**ROHU_016959 – 60S ribosomal protein L6 in Labeo rohita**

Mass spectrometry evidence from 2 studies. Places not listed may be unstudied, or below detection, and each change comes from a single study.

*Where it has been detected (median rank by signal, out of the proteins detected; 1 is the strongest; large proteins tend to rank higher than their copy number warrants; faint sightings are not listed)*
- intestine: rank 65 of 2000 (1 study)
- kidney: rank 72 of 820 (1 study)
- kidney (Labeo rohita with Edwardsiella tarda): rank 68 of 660 (1 study)